## Protein abundance in human U-2 OS osteosarcoma cells carrying a non-silencing shRNA at 37 °C (rows 1–322 of 4518)

U-2 OS is a human osteosarcoma cell line widely used as a model of the cell-autonomous circadian clock. These cells were transduced with a lentiviral non-silencing shRNA, kept at the standard 37 °C and lysed whole in SDS for label-free proteomics. They serve as the control for a study of how the polyadenylation factor CPSF6 affects temperature compensation of the clock.

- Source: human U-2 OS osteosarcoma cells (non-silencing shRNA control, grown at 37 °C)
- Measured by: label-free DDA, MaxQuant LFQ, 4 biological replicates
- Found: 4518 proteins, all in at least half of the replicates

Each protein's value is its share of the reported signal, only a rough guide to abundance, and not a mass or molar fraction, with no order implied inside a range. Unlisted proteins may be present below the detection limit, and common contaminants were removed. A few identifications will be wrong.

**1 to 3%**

| Gene | Accession |
| --- | --- |
| ACTG1 | P63261 |
| ANXA2 | P07355 |
| EEF1A1/EEF1A1P5 | P68104 |
| FLNA | P21333 |
| GAPDH | P04406 |
| H2BC9/H2BC15/H2BC4/… | Q93079 |
| H4C1 | P62805 |
| HSP90AB1 | P08238 |
| MYH9 | P35579 |
| PKM | P14618 |
| PLEC | Q15149 |
| TUBA1C | Q9BQE3 |
| VIM | P08670 |

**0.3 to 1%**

| Symbol | Protein id |
| --- | --- |
| ACTA1/ACTC1 | P68133 |
| ACTN4 | O43707 |
| AHNAK | Q09666 |
| ANXA1 | P04083 |
| ANXA5 | P08758 |
| ATP5F1B | P06576 |
| CALR | P27797 |
| CFL1 | P23528 |
| CLTC | Q00610 |
| EEF2 | P13639 |
| ENO1 | P06733 |
| FASN | P49327 |
| FLNB | O75369 |
| H1-2/H1-3 | P16403 |
| H2AX | P16104 |
| H3-3A/H3-5 | P84243 |
| HNRNPA2B1 | P22626 |
| HNRNPK | P61978 |
| HSP90B1 | P14625 |
| HSPA1A/HSPA1B | P0DMV8 |
| HSPA5 | P11021 |
| HSPA8 | P11142 |
| HSPB1 | P04792 |
| HSPD1 | P10809 |
| LDHA | P00338 |
| LDHB | P07195 |
| LGALS1 | P09382 |
| MSN | P26038 |
| NPM1 | P06748 |
| P4HB | P07237 |
| PDIA3 | P30101 |
| PDIA6 | Q15084 |
| PGK1 | P00558 |
| PPIA | P62937 |
| PRDX1 | Q06830 |
| PRKDC | P78527 |
| TLN1 | Q9Y490 |
| TPI1 | P60174 |
| TUBB4B | P68371 |
| UBA52/UBC/UBB/… | P62987 |
| VCP | P55072 |
| YWHAE | P62258 |
| YWHAZ | P63104 |

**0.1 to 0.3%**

| Gene | Accession |
| --- | --- |
| ACO2 | Q99798 |
| ACTN1 | P12814 |
| AHCY | P23526 |
| ALDOA | P04075 |
| ANXA6 | P08133 |
| ARHGDIA | P52565 |
| ATP5F1A | P25705 |
| CALM1 | E7EMB3 |
| CANX | P27824 |
| CAP1 | Q01518 |
| CCT2 | P78371 |
| CCT3 | P49368 |
| CCT4 | P50991 |
| CCT5 | P48643 |
| CCT6A | P40227 |
| CCT7 | Q99832 |
| CCT8 | P50990 |
| CKAP4 | Q07065 |
| CSE1L | P55060 |
| DDX5 | P17844 |
| DHX9 | Q08211 |
| DPYSL5 | Q9BPU6 |
| DYNC1H1 | Q14204 |
| EEA1 | Q15075 |
| EEF1D | P29692 |
| EEF1G | P26641 |
| EIF4A1 | P60842 |
| EPRS1 | P07814 |
| EZR | P15311 |
| FKBP4 | Q02790 |
| FLNC | Q14315 |
| FN1 | P02751 |
| G6PD | P11413 |
| GANAB | Q14697 |
| GARS1 | P41250 |
| GDI2 | P50395 |
| GPI | P06744 |
| GSN | P06396 |
| H2AC18/H2AC20 | Q6FI13 |
| HADHA | P40939 |
| HADHB | P55084 |
| HMGB1/HMGB1P1 | P09429 |
| HNRNPA1/HNRNPA1L2 | P09651 |
| HNRNPC | P07910 |
| HNRNPD | Q14103 |
| HNRNPL | P14866 |
| HNRNPM | P52272 |
| HNRNPU | Q00839 |
| HSP90AA1 | P07900 |
| HSPA4 | P34932 |
| HSPA9 | P38646 |
| HSPE1 | P61604 |
| HYOU1 | Q9Y4L1 |
| ILF3 | Q12906 |
| IQGAP1 | P46940 |
| KPNB1 | Q14974 |
| KRT18 | P05783 |
| KRT8 | P05787 |
| LMNA | P02545 |
| LMNB1 | P20700 |
| LRPPRC | P42704 |
| MAGEA4 | P43358 |
| MAP4 | P27816 |
| MATR3 | P43243 |
| MDH2 | P40926 |
| MTHFD1 | P11586 |
| MVP | Q14764 |
| NASP | P49321 |
| NCL | P19338 |
| NME2 | P22392 |
| NONO | Q15233 |
| PABPC1/PABPC3 | P11940 |
| PFN1 | P07737 |
| PGAM1 | P18669 |
| PHB1 | P35232 |
| PHGDH | O43175 |
| PPIB | P23284 |
| PRDX6 | P30041 |
| PTBP1 | P26599 |
| RAN | P62826 |
| RPL15 | P61313 |
| RPL3 | P39023 |
| RPL4 | P36578 |
| RPL6 | Q02878 |
| RPL7 | P18124 |
| RPLP0/RPLP0P6 | P05388 |
| RPN1 | P04843 |
| RPS13 | P62277 |
| RPS2 | P15880 |
| RPS3 | P23396 |
| RPS3A | P61247 |
| RPS4X/RPS4Y2 | P62701 |
| RPS7 | P62081 |
| RPS9 | P46781 |
| RPSA | P08865 |
| SERPINH1 | P50454 |
| SFPQ | P23246 |
| SLC25A5 | P05141 |
| SND1 | Q7KZF4 |
| SPTAN1 | Q13813 |
| SPTBN1 | Q01082 |
| STIP1 | P31948 |
| STMN1 | P16949 |
| TAGLN2 | P37802 |
| TARS1 | P26639 |
| TCP1 | P17987 |
| TKT | P29401 |
| TMSB10 | P63313 |
| TPM3 | P06753 |
| TUBB | P07437 |
| TUBB2A | Q13885 |
| TUFM | P49411 |
| UBA1 | P22314 |
| VCL | P18206 |
| VDAC1 | P21796 |
| VDAC2 | P45880 |
| XRCC5 | P13010 |
| XRCC6 | P12956 |
| YWHAB | P31946 |

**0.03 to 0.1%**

| Gene | Protein id |
| --- | --- |
| AARS1 | P49588 |
| ACLY | P53396 |
| ALDH7A1 | P49419 |
| ANP32A | P39687 |
| ARF4 | P18085 |
| ATIC | P31939 |
| ATP1A1 | P05023 |
| BLTP3A | Q6BDS2 |
| BLVRB | P30043 |
| CAD | P27708 |
| CALU | O43852 |
| CAND1 | Q86VP6 |
| CLIC1 | O00299 |
| CNDP2 | Q96KP4 |
| CNN3 | Q15417 |
| COPA | P53621 |
| CS | O75390 |
| CYB5R3 | P00387 |
| DARS1 | P14868 |
| DDB1 | Q16531 |
| DDX1 | Q92499 |
| DDX21 | Q9NR30 |
| DDX39B | Q13838 |
| DDX3X/DDX3Y | O00571 |
| DHRS2 | Q13268 |
| DPYSL2 | Q16555 |
| DPYSL3 | Q14195 |
| EEF1A2 | Q05639 |
| EEF1B2 | P24534 |
| EIF3A | Q14152 |
| EIF3B | P55884 |
| EIF4G1 | Q04637 |
| EIF5A/EIF5AL1 | P63241 |
| ERP29 | P30040 |
| FH | P07954 |
| FSCN1 | Q16658 |
| GART | P22102 |
| GCN1 | Q92616 |
| GGH | Q92820 |
| GLO1 | Q04760 |
| GOT2 | P00505 |
| GSTP1 | P09211 |
| H1-0 | P07305 |
| H2AZ2/H2AZ1 | Q71UI9 |
| H2BC3/H2BC21/H2BC17/… | P33778 |
| H3C15/H3C1/H3-4 | Q71DI3 |
| HK1 | P19367 |
| HLA-A | P04439 |
| HNRNPH1 | P31943 |
| HNRNPR | O43390 |
| HSP90AB2P | Q58FF8 |
| HSP90AB4P | Q58FF6 |
| HSPH1 | Q92598 |
| IARS1 | P41252 |
| ILF2 | Q12905 |
| IMMT | Q16891 |
| IMPDH2 | P12268 |
| ITGB1 | P05556 |
| KARS1 | Q15046 |
| KHDRBS1 | Q07666 |
| KTN1 | Q86UP2 |
| LMAN1 | P49257 |
| MCM3 | P25205 |
| MCM5 | P33992 |
| MDH1 | P40925 |
| MIF | P14174 |
| MYL12B | O14950 |
| MYL6 | P60660 |
| NAP1L1 | P55209 |
| NNMT | P40261 |
| NPEPPS | P55786 |
| NUMA1 | Q14980 |
| PA2G4 | Q9UQ80 |
| PAICS | P22234 |
| PARP1 | P09874 |
| PCBP1 | Q15365 |
| PDIA4 | P13667 |
| PGD | P52209 |
| PHB2 | Q99623 |
| PPA1 | Q15181 |
| PPP2R1A | P30153 |
| PRDX2 | P32119 |
| PRKCSH | P14314 |
| PRPF8 | Q6P2Q9 |
| PSMA5 | P28066 |
| PSMA7 | O14818 |
| PSMD2 | Q13200 |
| PSME1 | Q06323 |
| PSME2 | Q9UL46 |
| QARS1 | P47897 |
| RAB1B | Q9H0U4 |
| RACK1 | P63244 |
| RALY | Q9UKM9 |
| RARS1 | P54136 |
| RBBP4 | Q09028 |
| RBMX | P38159 |
| RCN1 | Q15293 |
| RPL10A | P62906 |
| RPL11 | P62913 |
| RPL12 | P30050 |
| RPL13 | P26373 |
| RPL17 | P18621 |
| RPL18 | Q07020 |
| RPL18A | Q02543 |
| RPL23A | P62750 |
| RPL26 | P61254 |
| RPL27 | P61353 |
| RPL31 | P62899 |
| RPL5 | P46777 |
| RPL7A | P62424 |
| RPL8 | P62917 |
| RPL9 | P32969 |
| RPLP2 | P05387 |
| RPN2 | P04844 |
| RPS10-NUDT3 | S4R435 |
| RPS12 | P25398 |
| RPS16 | P62249 |
| RPS18 | P62269 |
| RPS19 | P39019 |
| RPS6 | P62753 |
| RPS8 | P62241 |
| RTCB | Q9Y3I0 |
| S100A6 | P06703 |
| SERBP1 | Q8NC51 |
| SET | Q01105 |
| SF3B1 | O75533 |
| SFN | P31947 |
| SLC3A2 | P08195 |
| SNRNP200 | O75643 |
| SOD1 | P00441 |
| SOD2 | P04179 |
| ST13/ST13P5 | P50502 |
| SYNCRIP | O60506 |
| TPM1 | P09493 |
| TPM2 | P07951 |
| TXN | P10599 |
| UBE2L3 | P68036 |
| UGGT1 | Q9NYU2 |
| UGP2 | Q16851 |
| UQCRC2 | P22695 |
| USP5 | P45974 |
| VARS1 | P26640 |
| XPO1 | O14980 |
| YARS1 | P54577 |
| YBX1 | P67809 |
| YWHAG | P61981 |
| YWHAQ | P27348 |

Cytoskeletal proteins (cytoplasmic actin, vimentin, filamins, plectin, tubulins), glycolytic enzymes and chaperones lead the list, as expected for a cultured mesenchymal-like line. Vimentin and annexin A2 ranking near the top fits the mesenchymal origin of osteosarcoma cells. Core histones are also prominent because the lysate includes chromatin.